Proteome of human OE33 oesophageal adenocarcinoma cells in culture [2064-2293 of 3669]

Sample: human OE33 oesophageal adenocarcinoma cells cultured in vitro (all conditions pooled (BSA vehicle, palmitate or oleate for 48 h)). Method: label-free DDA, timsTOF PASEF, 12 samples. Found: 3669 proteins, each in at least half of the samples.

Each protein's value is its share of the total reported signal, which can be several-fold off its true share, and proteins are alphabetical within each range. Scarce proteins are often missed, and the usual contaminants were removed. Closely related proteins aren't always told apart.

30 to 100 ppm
ABCC1 [P33527]
ABCD1 [P33897]
ABCF2 [Q9UG63]
ADISSP [Q9GZN8]
AGFG2 [O95081]
ALAD [P13716]
ALDH3B1/ALDH3B2 [P43353]
ALG2 [Q9H553]
ANTXR2 [P58335]
AP1M2 [Q9Y6Q5]
AP2S1 [P53680]
APLP2 [Q06481]
ARFGEF3 [Q5TH69]
ATG5 [Q9H1Y0]
BCS1L [Q9Y276]
BIN1 [O00499]
BMS1 [Q14692]
CBFB [Q13951]
CCDC86 [Q9H6F5]
CDC23 [Q9UJX2]
CDIPT [O14735]
CDK4 [P11802]
CDK5RAP3 [Q96JB5]
CEBPZ [Q03701]
CERS6 [Q6ZMG9]
CERT1 [Q9Y5P4]
CHCHD4 [Q8N4Q1]
CKMT1A [P12532]
CNOT9 [Q92600]
COA6 [Q5JTJ3]
COG5 [Q9UP83]
COQ8A [Q8NI60]
COX4I1 [P13073]
CPNE2 [Q96FN4]
CPSF1 [Q10570]
CPSF3 [Q9UKF6]
CPT1A [P50416]
CSNK1D/CSNK1E [P48730]
DHCR24 [Q15392]
DHCR7 [Q9UBM7]
DHX29 [Q7Z478]
DLG3 [Q92796]
DNAAF5 [Q86Y56]
DNAJC3 [Q13217]
DNTTIP2 [Q5QJE6]
DOCK5 [Q9H7D0]
DPP9 [Q86TI2]
DPY19L1 [Q2PZI1]
EEA1 [Q15075]
EIF3F [O00303]
EIF3K [Q9UBQ5]
EMC2 [Q15006]
EMC7 [Q9NPA0]
EML2 [O95834]
ENDOD1 [O94919]
EPS8L1 [Q8TE68]
ERAP1 [Q9NZ08]
ERGIC2 [Q96RQ1]
EXOC6 [Q8TAG9]
EXOSC4 [Q9NPD3]
F3 [P13726]
FAHD1 [Q6P587]
FAM114A2 [Q9NRY5]
FAM136A [Q96C01]
FAM91A1 [Q658Y4]
FKBP14 [Q9NWM8]
FLAD1 [Q8NFF5]
FNBP1L [Q5T0N5]
FOSL1 [P15407]
GAN [Q9H2C0]
GCAT [O75600]
GEMIN4 [P57678]
GIGYF2 [Q6Y7W6]
GINS4 [Q9BRT9]
GIPC1 [O14908]
GNL1 [P36915]
GNS [P15586]
GOLGA2 [Q08379]
GPT2 [Q8TD30]
GTPBP1 [O00178]
HBS1L [Q9Y450]
HEXA [P06865]
HMBS [P08397]
ILK [Q13418]
ILKAP [Q9H0C8]
IST1 [P53990]
ITFG1 [Q8TB96]
ITGB5 [P18084]
KIF11 [P52732]
KRR1 [Q13601]
LAMP2 [P13473]
LEMD3 [Q9Y2U8]
LMO7 [Q8WWI1]
LSR [Q86X29]
LTN1 [O94822]
LYPLAL1 [Q5VWZ2]
MAP2K2 [P36507]
MDC1 [Q14676]
ME2 [P23368]
METTL5 [Q9NRN9]
MPG [P29372]
MRPL22 [Q9NWU5]
MRPL24 [Q96A35]
MRPL3 [P09001]
MRPL32 [Q9BYC8]
MRPL37 [Q9BZE1]
MRPS10 [P82664]
MRPS5 [P82675]
MSH6 [P52701]
MTDH [Q86UE4]
NAGK [Q9UJ70]
NCAPH [Q15003]
NDUFAF2 [Q8N183]
NDUFS5 [O43920]
NOA1 [Q8NC60]
NOP14 [P78316]
NOSIP [Q9Y314]
NUCB2 [P80303]
NUP188 [Q5SRE5]
NUP85 [Q9BW27]
NXN [Q6DKJ4]
OCLN [Q16625]
ORC2 [Q13416]
OXSM [Q9NWU1]
P4HA1 [P13674]
PAFAH1B1 [P43034]
PDLIM7 [Q9NR12]
PDS5A [Q29RF7]
PFDN5 [Q99471]
PLRG1 [O43660]
POGLUT3 [Q7Z4H8]
POLD1 [P28340]
POLDIP3 [Q9BY77]
POLR1A [O95602]
POLRMT [O00411]
PPAN [Q9NQ55]
PPP2R5D [Q14738]
PPP5C [P53041]
PPP6C [O00743]
PRP4K [Q13523]
PRPF4 [O43172]
PRPS2 [P11908]
PSMD8 [P48556]
PSMD9 [O00233]
PSMG3 [Q9BT73]
PSPC1 [Q8WXF1]
PTP4A2/PTP4A1 [Q12974]
PVR [P15151]
RAB35 [Q15286]
RAB3GAP1 [Q15042]
RANBP3 [Q9H6Z4]
RBM12B [Q8IXT5]
RECQL [P46063]
RGS10 [O43665]
RIPK1 [Q13546]
RNF20 [Q5VTR2]
RPA1 [P27694]
RPA2 [P15927]
RPL24 [P83731]
RPS6KA1 [Q15418]
RRAS2 [P62070]
RREB1 [Q92766]
RRP8 [O43159]
SARG [Q9BW04]
SCAMP1 [O15126]
SCAMP3 [O14828]
SEC14L2 [O76054]
SEC16A [O15027]
SEC63 [Q9UGP8]
SH3GLB1 [Q9Y371]
SIN3A [Q96ST3]
SKIC8 [Q9GZS3]
SLC12A2 [P55011]
SMAP [O00193]
SMARCA4 [P51532]
SMCHD1 [A6NHR9]
SMG1 [Q96Q15]
SNAP23 [O00161]
SPOUT1 [Q5T280]
SRP19 [P09132]
STEAP1 [Q9UHE8]
STIM1 [Q13586]
STRN [O43815]
STUB1 [Q9UNE7]
STXBP3 [O00186]
SULT2B1 [O00204]
TACO1 [Q9BSH4]
TAF10 [Q12962]
TAF6 [P49848]
TEAD1/TEAD3 [P28347]
TFB1M [Q8WVM0]
THOP1 [P52888]
TM9SF4 [Q92544]
TP53I11 [O14683]
TPM1 [P09493]
TPM2 [P07951]
TPMT [P51580]
TRA2A [Q13595]
TRAPPC3 [O43617]
TRIM16/TRIM16L [O95361]
TRIM27 [P14373]
TRIM56 [Q9BRZ2]
TRIOBP [Q9H2D6]
TRIP10 [Q15642]
TRIP6 [Q15654]
TRMT10C [Q7L0Y3]
TRMT11 [Q7Z4G4]
TRMT112 [Q9UI30]
TRMT61A [Q96FX7]
TSNAX [Q99598]
TSPAN1 [O60635]
TTC1 [Q99614]
TYMP [P19971]
UAP1 [Q16222]
UBA52/UBB/UBC [P62987]
UBE2L6 [O14933]
UBE2N [P61088]
UBE2O [Q9C0C9]
UBE2Z [Q9H832]
UFC1 [Q9Y3C8]
USP39 [Q53GS9]
VAMP7 [P51809]
WASHC5 [Q12768]
WDFY1 [Q8IWB7]
WDR18 [Q9BV38]
WDR44 [Q5JSH3]
WDR55 [Q9H6Y2]
WLS [Q5T9L3]
ZC3H14 [Q6PJT7]
ZC3HAV1 [Q7Z2W4]